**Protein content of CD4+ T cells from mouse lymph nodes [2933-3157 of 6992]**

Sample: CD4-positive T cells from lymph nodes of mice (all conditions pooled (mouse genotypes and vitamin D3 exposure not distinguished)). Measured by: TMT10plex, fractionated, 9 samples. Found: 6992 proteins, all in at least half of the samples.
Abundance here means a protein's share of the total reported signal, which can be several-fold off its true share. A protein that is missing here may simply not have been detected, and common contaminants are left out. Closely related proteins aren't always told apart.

rank	gene_name	protein_name	abundance (ppm)
2933	Lsm4	U6 snRNA-associated Sm-like protein LSm4	79
2934	Exosc4	Exosome complex component RRP41	79
2935	Mrpl49	Large ribosomal subunit protein mL49	79
2936	Prkaca	cAMP-dependent protein kinase catalytic subunit alpha	79
2937	Pcif1	mRNA (2'-O-methyladenosine-N(6)-)-methyltransferase	79
2938	Ociad1	OCIA domain-containing protein 1	79
2939	Wac	WW domain-containing adapter protein with coiled-coil	79
2940	Ddx50	ATP-dependent RNA helicase DDX50	79
2941	Ankzf1	tRNA endonuclease ANKZF1	78
2942	Mecp2	Methyl-CpG-binding protein 2	78
2943	Sap30bp	SAP30-binding protein	78
2944	Gfm2	Ribosome-releasing factor 2, mitochondrial	78
2945	Keap1	Kelch-like ECH-associated protein 1	78
2946	Smarcb1	SWI/SNF-related matrix-associated actin-dependent regulator of chromatin subfamily B member 1	78
2947	Tmem87a	Transmembrane protein 87A	78
2948	Ppp1r8	Nuclear inhibitor of protein phosphatase 1	78
2949	Gle1	mRNA export factor GLE1	78
2950	Sfr1	Swi5-dependent recombination DNA repair protein 1 homolog	78
2951	Nosip	Nitric oxide synthase-interacting protein	78
2952	Acot13	Acyl-coenzyme A thioesterase 13	78
2953	Akr7a2	Aflatoxin B1 aldehyde reductase member 2	78
2954	Taf15	TAF15 RNA polymerase II, TATA box binding protein (TBP)-associated factor	78
2955	Ndufaf7	Protein arginine methyltransferase NDUFAF7, mitochondrial	78
2956	Oas3	2'-5'-oligoadenylate synthase 3	78
2957	Ccnb1	G2/mitotic-specific cyclin-B1	78
2958	Shoc2	Leucine-rich repeat protein SHOC-2	78
2959	Ubqln1	Ubiquilin-1	78
2960	Tcf25	Ribosome quality control complex subunit TCF25	78
2961	Spcs1	Signal peptidase complex subunit 1	78
2962	Tma7	Translation machinery-associated protein 7	78
2963	Usp16	Ubiquitin carboxyl-terminal hydrolase 16	78
2964	Actr10	Actin-related protein 10	78
2965	Nadk2	NAD kinase 2, mitochondrial	78
2966	Urod	Uroporphyrinogen decarboxylase	78
2967	Tmem109	Voltage-gated monoatomic cation channel TMEM109	77
2968	Gss	Glutathione synthetase	77
2969	Scaf8	SR-related and CTD-associated factor 8	77
2970	Dhodh	Dihydroorotate dehydrogenase (quinone), mitochondrial	77
2971	Csnk2a2	Casein kinase II subunit alpha'	77
2972	Helz	Probable helicase with zinc finger domain	77
2973	H2-Q7/H2-Q9	H-2 class I histocompatibility antigen, Q7 alpha chain	77
2974	Tlk2	Serine/threonine-protein kinase tousled-like 2	77
2975	Tox4	TOX high mobility group box family member 4	77
2976	Stk39	STE20/SPS1-related proline-alanine-rich protein kinase	77
2977	Cenpe	Centromere-associated protein E	77
2978	Usp3	Ubiquitin carboxyl-terminal hydrolase 3	77
2979	Bcl10	B-cell lymphoma/leukemia 10	77
2980	Mrpl24	Large ribosomal subunit protein uL24m	77
2981	Morc2a	ATPase MORC2A	77
2982	Inpp1	Inositol polyphosphate 1-phosphatase	77
2983	Trim32	E3 ubiquitin-protein ligase TRIM32	77
2984	Mak16	Protein MAK16 homolog	77
2985	Taco1	Translational activator of cytochrome c oxidase 1	77
2986	Uimc1	BRCA1-A complex subunit RAP80	77
2987	Polr2c	DNA-directed RNA polymerase II subunit RPB3	77
2988	Fbxo38	F-box only protein 38	77
2989	Setdb1	Histone-lysine N-methyltransferase SETDB1	76
2990	Erg28	Ergosterol biosynthetic protein 28 homolog	76
2991	Slc44a2	Choline transporter-like protein 2	76
2992	Vps11	Vacuolar protein sorting-associated protein 11 homolog	76
2993	Slc25a24	Mitochondrial adenyl nucleotide antiporter SLC25A24	76
2994	Brd1	Bromodomain-containing protein 1	76
2995	Gmeb1	Glucocorticoid modulatory element-binding protein 1	76
2996	Riox1	Ribosomal oxygenase 1	76
2997	Kyat3	Kynurenine--oxoglutarate transaminase 3	76
2998	Vipas39	Spermatogenesis-defective protein 39 homolog	76
2999	Phf14	PHD finger protein 14	76
3000	Hltf	Helicase-like transcription factor	76
3001	Twf1	Twinfilin-1	76
3002	Ech1	Delta(3,5)-Delta(2,4)-dienoyl-CoA isomerase, mitochondrial	76
3003	Imp4	U3 small nucleolar ribonucleoprotein protein IMP4	76
3004	Acyp1	Acylphosphatase-1	76
3005	Ttf1	Transcription termination factor 1	76
3006	Tmx2	Thioredoxin-related transmembrane protein 2	76
3007	Rplp1	Large ribosomal subunit protein P1	76
3008	Bicd2	Protein bicaudal D homolog 2	76
3009	Hvcn1	Voltage-gated hydrogen channel 1	76
3010	Flot2	Flotillin-2	76
3011	Chd3	Chromodomain helicase DNA binding protein 3	76
3012	E2f4	Transcription factor E2F4	76
3013	Ube2z	Ubiquitin-conjugating enzyme E2 Z	76
3014	Pip4k2a	Phosphatidylinositol 5-phosphate 4-kinase type-2 alpha	76
3015	Agl	Glycogen debranching enzyme	76
3016	Ensa	Alpha-endosulfine	76
3017	Sos1	Son of sevenless homolog 1	76
3018	Dennd4b	DENN domain-containing protein 4B	76
3019	Nemp1	Nuclear envelope integral membrane protein 1	76
3020	Q6PIU9	Uncharacterized protein FLJ45252 homolog	76
3021	Fosl2	Fos-related antigen 2	75
3022	Exog	Nuclease EXOG, mitochondrial	75
3023	Ppp2ca	Serine/threonine-protein phosphatase 2A catalytic subunit alpha isoform	75
3024	Snf8	Vacuolar-sorting protein SNF8	75
3025	Abhd12	Lysophosphatidylserine lipase ABHD12	75
3026	Smg8	Nonsense-mediated mRNA decay factor SMG8	75
3027	Sigirr	Single Ig IL-1-related receptor	75
3028	Tnrc6b	Trinucleotide repeat-containing gene 6B protein	75
3029	Bcor	BCL-6 corepressor	75
3030	Ska3	SKA complex subunit 3	75
3031	Lztfl1	Leucine zipper transcription factor-like protein 1	75
3032	Tapt1	Transmembrane anterior posterior transformation protein 1	75
3033	H2ac12/Hist1h2af/H2ac25	Histone H2A type 1-H	75
3034	Arfgef2	Brefeldin A-inhibited guanine nucleotide-exchange protein 2	75
3035	Os9	Protein OS-9	75
3036	Ccs	Copper chaperone for superoxide dismutase	75
3037	Mocs3	Adenylyltransferase and sulfurtransferase MOCS3	75
3038	Nfil3	Nuclear factor interleukin-3-regulated protein	74
3039	Riok3	Serine/threonine-protein kinase RIO3	74
3040	Sec11c	Signal peptidase complex catalytic subunit SEC11C	74
3041	Cyth1	Cytohesin-1	74
3042	Necap2	Adaptin ear-binding coat-associated protein 2	74
3043	Hyi	Putative hydroxypyruvate isomerase	74
3044	Nelfa	Negative elongation factor A	74
3045	Map2k2	Dual specificity mitogen-activated protein kinase kinase 2	74
3046	Rab21	Ras-related protein Rab-21	74
3047	Trim21	E3 ubiquitin-protein ligase TRIM21	74
3048	Znf512	Zinc finger protein 512	74
3049	Stx5	Syntaxin-5	74
3050	Mllt3	Protein AF-9	74
3051	Cog6	Conserved oligomeric Golgi complex subunit 6	74
3052	Mrps30	Large ribosomal subunit protein mL65	74
3053	Espl1	Separin	74
3054	P4ha2	Prolyl 4-hydroxylase subunit alpha-2	74
3055	Nfrkb	Nuclear factor related to kappa-B-binding protein	74
3056	Vps26a	Vacuolar protein sorting-associated protein 26A	74
3057	Acp1	Low molecular weight phosphotyrosine protein phosphatase	74
3058	Nucks1	Nuclear ubiquitous casein and cyclin-dependent kinase substrate 1	74
3059	Limd1	LIM domain-containing protein 1	74
3060	Arfgap3	ADP-ribosylation factor GTPase-activating protein 3	74
3061	Baz2a	Bromodomain adjacent to zinc finger domain protein 2A	74
3062	Bbx	HMG box transcription factor BBX	74
3063	Rtn1	Reticulon-1	74
3064	Adprs	ADP-ribosylhydrolase ARH3	73
3065	Pom121	Nuclear envelope pore membrane protein POM 121	73
3066	Med1	Mediator of RNA polymerase II transcription subunit 1	73
3067	Rer1	Protein RER1	73
3068	Strip1	Striatin-interacting protein 1	73
3069	Rassf2	Ras association domain-containing protein 2	73
3070	Trip10	Cdc42-interacting protein 4	73
3071	Obi1	ORC ubiquitin ligase 1	73
3072	Irf2	Interferon regulatory factor 2	73
3073	Yeats4	YEATS domain-containing protein 4	73
3074	Camk2g	Calcium/calmodulin-dependent protein kinase type II subunit gamma	73
3075	Leo1	RNA polymerase-associated protein LEO1	73
3076	Exosc6	Exosome complex component MTR3	73
3077	Isoc1	Isochorismatase domain-containing protein 1	73
3078	Gk	Glycerol kinase	73
3079	Vav3	Guanine nucleotide exchange factor VAV3	73
3080	Memo1	Protein MEMO1	73
3081	Tut7	Terminal uridylyltransferase 7	73
3082	Pam16	Mitochondrial import inner membrane translocase subunit TIM16	73
3083	Lgals9	Galectin-9	73
3084	Rida	2-iminobutanoate/2-iminopropanoate deaminase	73
3085	Ubxn6	UBX domain-containing protein 6	73
3086	LRWD1	Leucine-rich repeat and WD repeat-containing protein 1	73
3087	S100a13	Protein S100-A13	72
3088	Ehmt2	Histone-lysine N-methyltransferase EHMT2	72
3089	Mrpl19	Large ribosomal subunit protein bL19m	72
3090	Atp5f1d	ATP synthase F(1) complex subunit delta, mitochondrial	72
3091	Casp7	Caspase-7	72
3092	Paox	Peroxisomal N(1)-acetyl-spermine/spermidine oxidase	72
3093	Bola2	BolA-like protein 2	72
3094	Marf1	Meiosis regulator and mRNA stability factor 1	72
3095	Jaml	Junctional adhesion molecule-like	72
3096	Cryz	Quinone oxidoreductase	72
3097	Limk2	LIM domain kinase 2	72
3098	Stat4	Signal transducer and activator of transcription 4	72
3099	Diablo	Diablo IAP-binding mitochondrial protein	72
3100	Mettl16	RNA N(6)-adenosine-methyltransferase METTL16	72
3101	Wipi2	WD repeat domain phosphoinositide-interacting protein 2	72
3102	Slc27a4	Long-chain fatty acid transport protein 4	72
3103	Rpp40	Ribonuclease P protein subunit p40	72
3104	Basp1	Brain acid soluble protein 1	72
3105	Gstm1	Glutathione S-transferase Mu 1	72
3106	Rictor	Rapamycin-insensitive companion of mTOR	72
3107	Mnat1	CDK-activating kinase assembly factor MAT1	72
3108	Notch1	Neurogenic locus notch homolog protein 1	72
3109	Ccdc43	Coiled-coil domain-containing protein 43	72
3110	Rpp38	Ribonuclease P protein subunit p38	72
3111	Mcm10	Protein MCM10 homolog	71
3112	Fis1	Mitochondrial fission 1 protein	71
3113	Mccc2	Methylcrotonoyl-CoA carboxylase beta chain, mitochondrial	71
3114	Serpinb1a	Leukocyte elastase inhibitor A	71
3115	Tma16	Translation machinery-associated protein 16	71
3116	Map2k6	Dual specificity mitogen-activated protein kinase kinase 6	71
3117	Nln	Neurolysin, mitochondrial	71
3118	Ints8	Integrator complex subunit 8	71
3119	Lemd3	Inner nuclear membrane protein Man1	71
3120	Hibadh	3-hydroxyisobutyrate dehydrogenase, mitochondrial	71
3121	Crocc	Rootletin	71
3122	Nedd1	Protein NEDD1	71
3123	Cd69	Early activation antigen CD69	71
3124	Lrrc8c	Volume-regulated anion channel subunit LRRC8C	71
3125	Ppp3cb	Serine/threonine-protein phosphatase 2B catalytic subunit beta isoform	71
3126	Cd2bp2	CD2 antigen cytoplasmic tail-binding protein 2	71
3127	Psmd10	26S proteasome non-ATPase regulatory subunit 10	71
3128	Atl2	Atlastin-2	71
3129	Gba1	Lysosomal acid glucosylceramidase	71
3130	Slc12a2	Solute carrier family 12 member 2	71
3131	Unc119b	Protein unc-119 homolog B	71
3132	Slc7a5	Large neutral amino acids transporter small subunit 1	71
3133	Mrpl53	Large ribosomal subunit protein mL53	71
3134	Tmlhe	Trimethyllysine dioxygenase, mitochondrial	71
3135	Polr2g	DNA-directed RNA polymerase II subunit RPB7	71
3136	Znf592	Zinc finger protein 592	71
3137	Daam1	Disheveled-associated activator of morphogenesis 1	71
3138	Prpf18	Pre-mRNA-splicing factor 18	71
3139	Uvrag	UV radiation resistance-associated protein	71
3140	Clasrp	CLK4-associating serine/arginine rich protein	71
3141	Cnpy3	Protein canopy homolog 3	71
3142	Cir1	Corepressor interacting with RBPJ 1	70
3143	Znf609	Zinc finger protein 609	70
3144	Apip	Methylthioribulose-1-phosphate dehydratase	70
3145	Ndufb9	NADH dehydrogenase [ubiquinone] 1 beta subcomplex subunit 9	70
3146	Oxa1l	Mitochondrial inner membrane protein OXA1L	70
3147	Haus7	HAUS augmin-like complex subunit 7	70
3148	Tnpo2	Transportin-2	70
3149	Oard1	ADP-ribose glycohydrolase OARD1	70
3150	H3-3a/H3-5	Histone H3.3	70
3151	Pik3r4	Phosphoinositide 3-kinase regulatory subunit 4	70
3152	Hnrnph3	Heterogeneous nuclear ribonucleoprotein H3	70
3153	Tcf20	Transcription factor 20	70
3154	Spryd4	SPRY domain-containing protein 4	70
3155	Nktr	NK-tumor recognition protein	70
3156	Pip5k1a	Phosphatidylinositol 4-phosphate 5-kinase type-1 alpha	70
3157	Rasa3	Ras GTPase-activating protein 3	70